## pyc Pyruvate carboxylase, Staphylococcus aureus

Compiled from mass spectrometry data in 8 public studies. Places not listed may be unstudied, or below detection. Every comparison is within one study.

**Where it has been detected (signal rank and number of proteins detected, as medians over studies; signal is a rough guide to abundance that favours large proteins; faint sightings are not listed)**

  cultured cells	#260 of 1300 (8 studies, middle half 130 to 410)

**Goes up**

  6 µM L15 (5 h) vs DMSO — Staphylococcus aureus USA300 Lac (JE2) cells — 1.7x (n=4)
  16 h vs 3 h of growth — cells of Staphylococcus aureus USA300 LAC grown in TSB — 2.1x (n=4)
  cefazolin (16 µg/mL) vs untreated — Staphylococcus aureus USA300 JE2 cultures in BHI broth — 1.9x (n=3)
  growth on bovine serum vs growth on BHI — Staphylococcus aureus JE2 (MRSA) cultures grown on agar — 7.5x (n=5)
  growth in milk vs growth on BHI — Staphylococcus aureus JE2 (MRSA) cultures grown on agar — 2.5x (n=5)

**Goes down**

  growth in milk vs growth on bovine serum — Staphylococcus aureus JE2 (MRSA) cultures grown on agar — 2.8x (n=5)